**Proteome of unstressed Bacillus subtilis PY79 with the stressosome disabled by stop codons and deletions, compared with wild type**

In Bacillus subtilis, the stressosome is a large complex of RsbR-family co-antagonists and RsbS. It holds the kinase RsbT until environmental stress releases it. Free RsbT then starts a partner-switching cascade that activates the general stress sigma factor SigmaB. This strain carries early stop codons in rsbRA and rsbS and deletions of the other stressosome-associated genes (rsbRB, rsbRC, rsbRD, ytvA, rsbP), and is compared with wild-type PY79 before any ethanol stress.

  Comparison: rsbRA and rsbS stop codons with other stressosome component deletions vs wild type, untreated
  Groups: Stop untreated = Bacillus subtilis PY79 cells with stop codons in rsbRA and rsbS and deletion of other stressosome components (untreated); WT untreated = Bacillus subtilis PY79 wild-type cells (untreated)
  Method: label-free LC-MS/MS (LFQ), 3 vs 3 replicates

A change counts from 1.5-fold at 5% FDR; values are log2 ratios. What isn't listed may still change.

Of 1548 proteins compared, 51 were higher and 51 lower in “Stop untreated” than in “WT untreated”.

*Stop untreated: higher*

| gene name | protein id | name | log2 ratio | replicates agreeing |
| --- | --- | --- | --- | --- |
| rbsR | P36944 | Ribose operon repressor | +2.7 | 3/3 |
| yisK | O06724 | Oxaloacetate tautomerase YisK | +2.3 | 3/3 |
| yxiE | P42297 | Universal stress protein YxiE | +1.8 | 3/3 |
| hmoA | O31534 | Heme-degrading monooxygenase HmoA | +1.7 | 3/3 |
| ywsB | P96729 | Cell wall-binding protein YwsB | +1.7 | 3/3 |
| licH | P46320 | Probable 6-phospho-beta-glucosidase | +1.7 | 3/3 |
| rpsL | P21472 | Small ribosomal subunit protein uS12 | +1.7 | 3/3 |
| gltA | P39812 | Glutamate synthase [NADPH] large chain | +1.6 | 3/3 |
| rbsC | P36948 | Ribose import permease protein RbsC | +1.4 | 3/3 |
| rbsD | P36946 | D-ribose pyranase | +1.2 | 3/3 |
| licB | P46318 | Lichenan-specific phosphotransferase enzyme IIB component | +1.2 | 3/3 |
| yclF | P94408 | Uncharacterized transporter YclF | +1.2 | 2/2 |
| pncA | O32091 | Uncharacterized isochorismatase family protein PncA | +1.1 | 3/3 |
| rbsA | P36947 | Ribose import ATP-binding protein RbsA | +1.1 | 3/3 |
| yukB | C0SPA7 | ESX secretion system protein YukB | +1.0 | 3/3 |
| rbsK | P36945 | Ribokinase | +1.0 | 3/3 |
| rbsB | P36949 | Ribose import binding protein RbsB | +1.0 | 3/3 |
| ywhB | P70994 | 2-hydroxymuconate tautomerase | +1.0 | 3/3 |
| sacA | P07819 | Sucrose-6-phosphate hydrolase | +0.9 | 3/3 |
| fabZ | P94584 | 3-hydroxyacyl-[acyl-carrier-protein] dehydratase FabZ | +0.9 | 3/3 |
| srfAD | Q08788 | Surfactin synthase thioesterase subunit | +0.9 | 3/3 |
| rplM | P70974 | Large ribosomal subunit protein uL13 | +0.9 | 3/3 |
| gspA | P25148 | General stress protein A | +0.9 | 3/3 |
| qoxA | P34957 | Quinol oxidase subunit 2 | +0.8 | 3/3 |
| hisC | P17731 | Histidinol-phosphate aminotransferase | +0.8 | 3/3 |
| resD | P35163 | Transcriptional regulatory protein ResD | +0.8 | 3/3 |
| cutJ | C0SP95 | Copper transport protein CutJ | +0.8 | 3/3 |
| ymaB | P50619 | Protein YmaB | +0.8 | 3/3 |
| cspC | P39158 | Cold shock protein CspC | +0.8 | 3/3 |
| yitV | P70948 | Putative esterase YitV | +0.8 | 3/3 |
| menA | P39582 | 1,4-dihydroxy-2-naphthoate octaprenyltransferase | +0.7 | 2/2 |
| queD | O31676 | 6-carboxy-5,6,7,8-tetrahydropterin synthase | +0.7 | 3/3 |
| yesJ | O31513 | Uncharacterized N-acetyltransferase YesJ | +0.7 | 3/3 |
| ypiB | P54390 | UPF0302 protein YpiB | +0.7 | 3/3 |
| glpT | P37948 | Glycerol-3-phosphate transporter | +0.7 | 3/3 |
| spo0A | P06534 | Stage 0 sporulation protein A | +0.7 | 3/3 |
| plsY | Q45064 | Glycerol-3-phosphate acyltransferase | +0.7 | 3/3 |
| yqeM | P54458 | Putative methyltransferase YqeM | +0.7 | 3/3 |
| ypmA | P54395 | Uncharacterized protein YpmA | +0.7 | 3/3 |
| dltE | P39577 | Uncharacterized oxidoreductase DltE | +0.7 | 3/3 |
| yvaV | C0SPB8 | Putative HTH-type transcriptional regulator YvaV | +0.7 | 3/3 |
| mtnN | O32028 | 5'-methylthioadenosine/S-adenosylhomocysteine nucleosidase | +0.6 | 3/3 |
| abh | P39758 | Putative transition state regulator Abh | +0.6 | 3/3 |
| yvbI | O32246 | Uncharacterized protein YvbI | +0.6 | 3/3 |
| manR | O31644 | Transcriptional regulator ManR | +0.6 | 3/3 |
| manA | O31646 | Mannose-6-phosphate isomerase ManA | +0.6 | 3/3 |
| yycC | P37481 | Uncharacterized protein YycC | +0.6 | 3/3 |
| iolG | P26935 | Inositol 2-dehydrogenase/D-chiro-inositol 3-dehydrogenase | +0.6 | 3/3 |

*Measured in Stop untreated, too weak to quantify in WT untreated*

| symbol | accession | protein | replicates detected |
| --- | --- | --- | --- |
| rpmB | P37807 | Large ribosomal subunit protein bL28 | 3/3 |
| maa | P37515 | Probable maltose O-acetyltransferase | 3/3 |
| yvzF | C0H3R3 | Uncharacterized protein YvzF | 3/3 |

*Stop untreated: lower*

| gene name | protein id | protein | log2 ratio | replicates agreeing |
| --- | --- | --- | --- | --- |
| rsbT | P42411 | Serine/threonine-protein kinase RsbT | -4.1 | 3/3 |
| rimI | O05517 | Putative [ribosomal protein bS18]-alanine N-acetyltransferase | -3.8 | 2/2 |
| yfkM | P80876 | General stress protein 18 | -3.6 | 2/2 |
| rpmJ | P20278 | Large ribosomal subunit protein bL36 | -2.2 | 3/3 |
| exuR | Q9JMQ1 | Probable HTH-type transcriptional repressor ExuR | -1.9 | 3/3 |
| yeeF | O31506 | Toxin YeeF | -1.9 | 3/3 |
| yloU | O34318 | Uncharacterized protein YloU | -1.6 | 3/3 |
| yxeI | P54948 | Penicillin V acylase | -1.5 | 3/3 |
| ilvA | P37946 | L-threonine dehydratase biosynthetic IlvA | -1.4 | 3/3 |
| clpE | O31673 | ATP-dependent Clp protease ATP-binding subunit ClpE | -1.3 | 3/3 |
| yjbC | O31601 | Putative acetyltransferase YjbC | -1.3 | 3/3 |
| yqjA | P54538 | Uncharacterized protein YqjA | -1.2 | 3/3 |
| pyrP | P39766 | Uracil permease | -1.1 | 3/3 |
| opuCA | O34992 | Glycine betaine/carnitine/choline transport ATP-binding protein OpuCA | -1.1 | 3/3 |
| ytxG | P40779 | UPF0478 protein YtxG | -1.1 | 3/3 |
| yjbI | O31607 | Group 2 truncated hemoglobin YjbI | -0.9 | 3/3 |
| ypbS | P54160 | Uncharacterized protein YpbS | -0.9 | 3/3 |
| hemAT | O07621 | Heme-based aerotactic transducer HemAT | -0.9 | 3/3 |
| yurR | O32159 | Uncharacterized oxidoreductase YurR | -0.9 | 3/3 |
| rsbX | P17906 | Phosphoserine phosphatase RsbX | -0.9 | 3/3 |
| ynzC | O31818 | UPF0291 protein YnzC | -0.9 | 3/3 |
| ydjG | O34434 | Uncharacterized protein YdjG | -0.8 | 2/2 |
| yutE | O32126 | Putative RNase YutE | -0.8 | 3/3 |
| ygaD | P71082 | Putative multidrug export ATP-binding/permease protein YgaD | -0.8 | 2/2 |
| cheB | Q05522 | Protein-glutamate methylesterase/protein-glutamine glutaminase | -0.8 | 3/3 |
| skfB | O31423 | Sporulation killing factor maturation protein SkfB | -0.8 | 3/3 |
| ypcP | P54161 | 5'-3' exonuclease | -0.8 | 3/3 |
| yhzB | O31588 | Uncharacterized protein YhzB | -0.8 | 3/3 |
| dps | P80879 | General stress protein 20U | -0.7 | 3/3 |
| ctc | P14194 | General stress protein Ctc | -0.7 | 3/3 |
| hag | P02968 | Flagellin | -0.7 | 3/3 |
| lytD | P39848 | Beta-N-acetylglucosaminidase | -0.7 | 3/3 |
| acpA | P80643 | Acyl carrier protein | -0.7 | 3/3 |
| ytmB | O34365 | Uncharacterized protein YtmB | -0.7 | 3/3 |
| rsbV | P17903 | Anti-sigma-B factor antagonist | -0.7 | 3/3 |
| aroD | P35146 | 3-dehydroquinate dehydratase | -0.7 | 3/3 |
| cheW | P39802 | Chemotaxis protein CheW | -0.6 | 3/3 |
| dnmA | O31504 | DNA methyltransferase A | -0.6 | 3/3 |
| gmuD | O05508 | 6-phospho-beta-glucosidase GmuD | -0.6 | 3/3 |
| ymaD | O31790 | Uncharacterized protein YmaD | -0.6 | 3/3 |
| flgL | P96501 | Flagellar hook-associated protein 3 | -0.6 | 3/3 |
| rplT | P55873 | Large ribosomal subunit protein bL20 | -0.6 | 3/3 |
| kdgR | P50844 | HTH-type transcriptional regulator KdgR | -0.6 | 3/3 |

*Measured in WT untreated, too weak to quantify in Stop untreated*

| gene | protein id | protein | replicates detected |
| --- | --- | --- | --- |
| yozQ | Q7WY68 | Uncharacterized protein YozQ | 3/3 |
| rsbRA | P42409 | RsbT co-antagonist protein RsbRA | 3/3 |
| glpF | P18156 | Glycerol uptake facilitator protein | 3/3 |
| ydaG | P80238 | General stress protein 26 | 3/3 |
| ydgF | P96704 | Uncharacterized transporter YdgF | 3/3 |
| pfyP | O34627 | Blue-light photoreceptor | 3/3 |
| ribT | P17622 | Protein RibT | 3/3 |
| rsbRC | O31856 | RsbT co-antagonist protein RsbRC | 3/3 |

The mutant lacks the products of the engineered genes: RsbRA, RsbRC and the blue-light photoreceptor YtvA (PfyP) were not detected. RsbT was strongly reduced even though its gene was left intact. Several SigmaB-dependent general stress proteins (YfkM, YdaG, Dps) and the SigmaB feedback phosphatase RsbX were lower, while ribose operon proteins (RbsR, RbsA–D, RbsK) were higher, which may reflect differences in growth or carbon metabolism between the strains.